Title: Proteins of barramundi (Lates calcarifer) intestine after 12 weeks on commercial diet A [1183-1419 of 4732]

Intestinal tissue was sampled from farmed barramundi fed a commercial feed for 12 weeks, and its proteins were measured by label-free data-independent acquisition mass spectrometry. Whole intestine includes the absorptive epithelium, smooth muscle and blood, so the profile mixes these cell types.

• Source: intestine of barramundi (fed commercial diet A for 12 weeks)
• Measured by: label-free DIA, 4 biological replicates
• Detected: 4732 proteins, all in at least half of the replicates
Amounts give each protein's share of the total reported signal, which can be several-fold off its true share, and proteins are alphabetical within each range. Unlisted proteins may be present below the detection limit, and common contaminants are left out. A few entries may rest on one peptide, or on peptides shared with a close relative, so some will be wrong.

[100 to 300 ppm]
• A0A4W6BM11 – Fibronectin type-III domain-containing protein
• A0A4W6BMH7 – Ig-like domain-containing protein
• A0A4W6BPI1 – Ig-like domain-containing protein
• A0A4W6BR61 – Serpin peptidase inhibitor, clade G (C1 inhibitor), member 1
• A0A4W6BY75 – NACHT LRR and PYD domain-containing protein
• A0A4W6C155 – Programmed cell death 4a
• A0A4W6C3P1 – EF-hand domain-containing protein
• A0A4W6C6A2 – Dynein light chain
• A0A4W6C7E6 – Myosin VIIBb
• A0A4W6C976 – Phospholipid-transporting ATPase (EC 7.6.2.1)
• A0A4W6CFC6 – Peroxiredoxin-like 2A (Peroxiredoxin-like 2 activated in M-CSF stimulated monocytes) (Redox-regulatory protein FAM213A)
• A0A4W6CM37 – Anion exchange protein
• A0A4W6CND9 – Ubiquitin-like domain-containing protein
• A0A4W6CQ97 – ADP-ribosylation factor
• A0A4W6CS65 – von Willebrand factor A domain containing 5A
• A0A4W6CTH6 – Caspase a
• A0A4W6CUC2 – Melanoma cell adhesion molecule b
• A0A4W6D6Q9 – Polybromo 1, like
• A0A4W6D9I5 – Glutathione S-transferase kappa (EC 2.5.1.18)
• A0A4W6D9L4 – LIM zinc-binding domain-containing protein
• A0A4W6DC73 – PID domain-containing protein
• A0A4W6DDW4 – Methylmalonyl-CoA mutase, mitochondrial (EC 5.4.99.2) (Methylmalonyl-CoA isomerase)
• A0A4W6DIF4 – AIG1-type G domain-containing protein
• A0A4W6DIZ9 – Spectrin beta, non-erythrocytic 5
• A0A4W6DJ43 – Myosin VIIBa
• A0A4W6DJZ8 – Hemopexin a
• A0A4W6DK66 – VLIG-type G domain-containing protein
• A0A4W6DNM4 – Histone deacetylase 1 (HD1) (EC 3.5.1.98)
• A0A4W6DUN0 – Chitinase domain-containing protein 1
• A0A4W6DZ60 – PARP catalytic domain-containing protein
• A0A4W6EDM7 – Tubulin alpha chain
• A0A4W6EDW4 – NHERF family PDZ scaffold protein 4b
• A0A4W6EKP7 – Dynein heavy chain C-terminal domain-containing protein
• A0A4W6ESA7 – Sulfotransferase (EC 2.8.2.-)
• A0A4W6EVY9 – alcohol dehydrogenase (NADP(+))
• A0A4W6EWS6 – Ig-like domain-containing protein
• A0A4W6EZB9 – Ig-like domain-containing protein
• A0A4W6EZF4 – Mono-ADP ribosylhydrolase 1
• A0A4W6F112 – EGF-like domain-containing protein
• A0A4W6F5X1 – hexokinase (EC 2.7.1.1)
• A0A4W6F7W7 – LRRNT domain-containing protein
• A0A4W6FAJ3 – Serine/threonine-protein phosphatase 2A 55 kDa regulatory subunit B
• A0A4W6FLA3 – Myosin Ic, paralog a
• A0A4W6FM57 – HMG box domain-containing protein
• A0A4W6FSI7 – NACHT domain-containing protein
• A0A4W6FXP4 – Hexokinase-1 (EC 2.7.1.1) (Hexokinase type I)
• A0A4W6G9G7 – Acyl-CoA dehydrogenase family, member 11
• ABCB4 – ATP-binding cassette, sub-family B (MDR/TAP), member 4
• ACOT9 – Acyl-CoA thioesterase 9, tandem duplicate 2
• AGPAT2 – 1-acyl-sn-glycerol-3-phosphate acyltransferase (EC 2.3.1.51)
• AGPAT3 – 1-acylglycerol-3-phosphate O-acyltransferase 3
• ALAD – Delta-aminolevulinic acid dehydratase (EC 4.2.1.24)
• ALDH8A1 – Aldehyde dehydrogenase 8 family, member A1
• AMPD2 – AMP deaminase (EC 3.5.4.6)
• ANKS4B – Ankyrin repeat and sterile alpha motif domain containing 4B
• AP1B1 – AP complex subunit beta
• AP2S1 – AP complex subunit sigma
• ARFGEF2 – ADP ribosylation factor guanine nucleotide exchange factor 2
• arhgap1 – Rho GTPase activating protein 1
• ASAH2 – Neutral ceramidase (EC 3.5.1.23)
• ATP1A1 – Sodium/potassium-transporting ATPase subunit alpha
• ATP6V1H – V-type proton ATPase subunit H
• BBOX1 – gamma-butyrobetaine dioxygenase (EC 1.14.11.1) (Gamma-butyrobetaine hydroxylase) (Gamma-butyrobetaine,2-oxoglutarate dioxygenase)
• BCAT2 – Branched-chain-amino-acid aminotransferase (EC 2.6.1.42)
• C4orf33 – Chromosome 4 open reading frame 33
• capza1a – F-actin-capping protein subunit alpha
• CCS – Superoxide dismutase copper chaperone
• CD36 – Platelet glycoprotein 4 (Glycoprotein IIIb) (PAS IV) (PAS-4) (Platelet glycoprotein IV)
• CDO1 – Cysteine dioxygenase (EC 1.13.11.20)
• CISD1 – CDGSH iron-sulfur domain-containing protein 1
• cldn15la – Claudin
• CLIC4 – Chloride intracellular channel protein
• CMBL – Carboxymethylenebutenolidase homolog
• cnn2 – Calponin
• COPS3 – COP9 signalosome complex subunit 3
• CPOX – coproporphyrinogen oxidase (EC 1.3.3.3)
• CTNND1 – Catenin delta 1
• CTSK – Cathepsin K (EC 3.4.22.38)
• CYFIP1 – Cytoplasmic FMR1-interacting protein
• DCTN2 – Dynactin 2 (p50)
• DUSP23 – protein-tyrosine-phosphatase (EC 3.1.3.48)
• ECHDC3 – Enoyl-CoA hydratase domain-containing protein 3, mitochondrial
• ECI2 – Enoyl-CoA delta isomerase 2
• EFL1 – Elongation factor like GTPase 1
• EFTUD2 – 116 kDa U5 small nuclear ribonucleoprotein component (U5 snRNP-specific protein, 116 kDa)
• EIF2A – Eukaryotic translation initiation factor 2A (eIF-2A)
• EIF3I – Eukaryotic translation initiation factor 3 subunit I (eIF3i) (Eukaryotic translation initiation factor 3 subunit 2) (eIF-3-beta) (eIF3 p36)
• EIF3L – Eukaryotic translation initiation factor 3 subunit L
• EIF5 – Eukaryotic translation initiation factor 5
• ENOPH1 – Enolase-phosphatase E1 (EC 3.1.3.77) (2,3-diketo-5-methylthio-1-phosphopentane phosphatase) (MASA homolog)
• enpp1 – Ectonucleotide pyrophosphatase/phosphodiesterase 1
• ENPP6 – glycerophosphocholine cholinephosphodiesterase
• EPS8L2 – EPS8 like 2
• ERLIN1 – Erlin-1 (Endoplasmic reticulum lipid raft-associated protein 1)
• ESYT2 – Extended synaptotagmin 2
• EXOC2 – Exocyst complex component 2
• FAAH2 – Fatty acid amide hydrolase 2b
• FABP3 – Fatty acid-binding protein, heart (Fatty acid-binding protein 3) (Heart-type fatty acid-binding protein)
• FECH – Ferrochelatase (EC 4.98.1.1)
• FKBP3 – peptidylprolyl isomerase (EC 5.2.1.8)
• GCN1 – GCN1 activator of EIF2AK4
• GDI1 – Rab GDP dissociation inhibitor
• GGH – folate gamma-glutamyl hydrolase (EC 3.4.19.9)
• GLDC – Glycine cleavage system P protein (EC 1.4.4.2)
• GM2A – Ganglioside GM2 activator
• GRB2 – Growth factor receptor-bound protein 2b
• GRHPR – Glyoxylate reductase/hydroxypyruvate reductase a
• GUSB – Beta-glucuronidase (EC 3.2.1.31)
• hao1 – Hydroxyacid oxidase (glycolate oxidase) 1
• HAO2 – Hydroxyacid oxidase 2 (long chain)
• HARS2 – histidine--tRNA ligase (EC 6.1.1.21)
• HIBADH – 3-hydroxyisobutyrate dehydrogenase (HIBADH) (EC 1.1.1.31)
• HNRNPM – Heterogeneous nuclear ribonucleoprotein M
• IDH3G – Isocitrate dehydrogenase
• INPP5D – phosphatidylinositol-3,4,5-trisphosphate 5-phosphatase (EC 3.1.3.86)
• IQGAP2 – IQ motif containing GTPase activating protein 2
• itgav – Integrin, alpha V
• itgb2 – Integrin beta
• ITGB4 – Integrin beta
• KHK – Ketohexokinase
• KRAS – small monomeric GTPase (EC 3.6.5.2)
• L2HGDH – L-2-hydroxyglutarate dehydrogenase, mitochondrial (EC 1.1.99.2)
• LCT – Lactase
• LLGL2 – LLGL scribble cell polarity complex component 2
• LMOD1 – Leiomodin 1
• LOC108873209 – small monomeric GTPase (EC 3.6.5.2)
• LOC108873822 – Uncharacterized protein LOC108873822
• LOC108878390 – Lectin, mannose-binding 2-like b
• LOC108879747 – ADP-ribosylation factor-like 8A
• LOC108881730 – Cystatin domain-containing protein
• LOC108883064 – NADP-dependent oxidoreductase domain-containing protein
• LOC108883778 – Sushi domain-containing protein
• LOC108883895 – glucuronosyltransferase (EC 2.4.1.17)
• LOC108884332 – Uncharacterized protein
• LOC108886837 – Acidic leucine-rich nuclear phosphoprotein 32 family member
• LOC108887580 – SMB domain-containing protein
• LOC108887893 – proton-translocating NAD(P)(+) transhydrogenase (EC 7.1.1.1)
• LOC108891701 – pancreatic elastase II (EC 3.4.21.71)
• LOC108893889 – Metalloendopeptidase (EC 3.4.24.-)
• LOC108893942 – 15-hydroxyprostaglandin dehydrogenase [NAD(+)]
• LOC108894880 – K Homology domain-containing protein
• LOC108895847 – Serpin domain-containing protein
• LOC108898131 – 14-3-3 domain-containing protein
• LOC108898295 – Apolipoprotein A-IV (Apolipoprotein A4)
• LOC108901368 – Histone H2B
• magoh – Mago homolog B, exon junction complex subunit
• MAP2K2 – Dual specificity mitogen-activated protein kinase kinase 2 (EC 2.7.12.2) (ERK activator kinase 2) (MAPK/ERK kinase 2)
• MAP2K6 – mitogen-activated protein kinase kinase (EC 2.7.12.2)
• MAPK12 – Mitogen-activated protein kinase 12a
• MAPRE1 – Microtubule-associated protein RP/EB family member 1
• MCCC2 – Methylcrotonoyl-CoA carboxylase beta chain, mitochondrial
• MCTS2 – Malignant T-cell-amplified sequence
• MCU – Calcium uniporter protein
• MME – Neprilysin (EC 3.4.24.11) (Atriopeptidase) (Enkephalinase) (Neutral endopeptidase 24.11) (Skin fibroblast elastase)
• MTARC2 – Mitochondrial amidoxime reducing component 2
• MTREX – Mtr4 exosome RNA helicase
• MYD88 – Myeloid differentiation primary response protein MyD88
• MYH9 – Myosin-9 (Myosin heavy chain 9) (Myosin heavy chain, non-muscle IIa) (Non-muscle myosin heavy chain IIa)
• MYO1B – Myosin IB
• NAAA – N-acylethanolamine-hydrolyzing acid amidase (EC 3.5.1.23) (EC 3.5.1.60) (Acylsphingosine deacylase NAAA)
• naca – Nascent polypeptide associated complex subunit alpha
• NAPA – N-ethylmaleimide-sensitive factor attachment protein, alpha b
• NDUFA9 – NADH dehydrogenase [ubiquinone] 1 alpha subcomplex subunit 9, mitochondrial (Complex I-39kD) (NADH-ubiquinone oxidoreductase 39 kDa subunit)
• NDUFB3 – NADH dehydrogenase [ubiquinone] 1 beta subcomplex subunit 3 (Complex I-B12) (NADH-ubiquinone oxidoreductase B12 subunit)
• NPC1L1 – NPC1 like intracellular cholesterol transporter 1
• NSF – Vesicle-fusing ATPase (EC 3.6.4.6)
• NUDT9 – Nudix (nucleoside diphosphate linked moiety X)-type motif 9
• PA2G4 – Proliferation-associated 2G4, a
• PAICS – PurE domain-containing protein
• PALLD – Palladin, cytoskeletal associated protein
• PDLIM7 – PDZ and LIM domain protein 7
• PGLS – 6-phosphogluconolactonase (6PGL) (EC 3.1.1.31)
• PGM2 – Phosphoglucomutase 2
• PIPOX – sarcosine oxidasee (formaldehyde-forming) (EC 1.5.3.1)
• PLA2G12B – Phospholipase A2 group XIIB
• PLEK – Pleckstrin
• PLRG1 – Pleiotropic regulator 1
• pmt – phosphoethanolamine N-methyltransferase (EC 2.1.1.103)
• pnp6 – Purine nucleoside phosphorylase (EC 2.4.2.1) (Inosine-guanosine phosphorylase)
• PPP1CA – Serine/threonine-protein phosphatase (EC 3.1.3.16)
• PRPF39 – PRP39 pre-mRNA processing factor 39 homolog (yeast)
• PRPF8 – Pre-mRNA processing factor 8
• PSMD13 – 26S proteasome non-ATPase regulatory subunit 13
• PSMD5 – 26S proteasome non-ATPase regulatory subunit 5
• PSMD6 – 26S proteasome non-ATPase regulatory subunit 6
• psmg1 – Proteasome assembly chaperone 1
• PUDP – Pseudouridine 5'-phosphatase
• PUF60 – Poly-U binding splicing factor b
• RAB18 – RAB18B, member RAS onco family
• ranbp1 – RAN binding protein 1
• RARS1 – Arginine--tRNA ligase, cytoplasmic (EC 6.1.1.19) (Arginyl-tRNA synthetase)
• rpl37a – Large ribosomal subunit protein eL43
• RRBP1 – Ribosome binding protein 1a
• rusc1 – RUN and SH3 domain containing 1
• SCO1 – Synthesis of cytochrome C oxidase 1
• SEC61G – Protein transport protein Sec61 subunit gamma
• SEPHS2 – selenide, water dikinase (EC 2.7.9.3)
• SF3B1 – Splicing factor 3b subunit 1
• SFPQ – Splicing factor proline/glutamine-rich
• SFXN3 – Sidoreflexin
• si:ch211-117n7.7 – Si:ch211-117n7.6
• si:dkey-76k16.5 – Glycine N-acyltransferase-like protein (EC 2.3.1.-)
• SIAE – Sialic acid acetylesterase
• slc25a5 – ADP/ATP translocase (ADP,ATP carrier protein)
• SLC37A4 – Solute carrier family 37 member 4a
• SLC5A6 – Solute carrier family 5 member 6a
• SMTN – Smoothelin
• SNRNP200 – Activating signal cointegrator 1 complex subunit 3 (U5 small nuclear ribonucleoprotein 200 kDa helicase)
• SNRNP70 – U1 small nuclear ribonucleoprotein 70 kDa
• SNX12 – Sorting nexin 12
• soul4 – Heme-binding protein soul4
• STOML3 – Stomatin (EPB72)-like 3b
• SUOX – sulfite oxidase (EC 1.8.3.1)
• SUPT16H – FACT complex subunit
• synj2bp – Synaptojanin 2 binding protein
• sypl1 – MARVEL domain-containing protein
• TAX1BP3 – Tax1 (human T-cell leukemia virus type I) binding protein 3
• tha1 – Threonine aldolase 1
• TKFC – Triokinase/FMN cyclase (EC 2.7.1.28) (EC 2.7.1.29) (EC 4.6.1.15) (Bifunctional ATP-dependent dihydroxyacetone kinase/FAD-AMP lyase (cyclizing))
• TMED10 – Transmembrane emp24 domain-containing protein 10 (Transmembrane protein Tmp21) (p24 family protein delta-1)
• TMED9 – Transmembrane p24 trafficking protein 9
• TMX1 – Thioredoxin-related transmembrane protein 1
• TOLLIP – Toll interacting protein
• tradd – Tumor necrosis factor receptor type 1-associated DEATH domain protein
• TRAPPC3 – Trafficking protein particle complex subunit
• U2AF2 – Splicing factor U2AF subunit (U2 snRNP auxiliary factor large subunit)
• UBA6 – Ubiquitin like modifier activating enzyme 6
• ube2l3a – UBC core domain-containing protein
• UCHL1 – Ubiquitin carboxyl-terminal hydrolase (EC 3.4.19.12)
• UCHL5 – Ubiquitin carboxyl-terminal hydrolase (EC 3.4.19.12)
• UMPS – Uridine 5'-monophosphate synthase (EC 2.4.2.10) (EC 4.1.1.23)
• UROD – Uroporphyrinogen decarboxylase (EC 4.1.1.37)
• USP9Y – ubiquitinyl hydrolase 1 (EC 3.4.19.12)
• VPS29 – Vacuolar protein sorting-associated protein 29 (Vesicle protein sorting 29)
• VWA8 – von Willebrand factor A domain containing 8
• XPNPEP2 – X-prolyl aminopeptidase (aminopeptidase P) 2, membrane-bound
• zgc:154142 – Ovochymase-2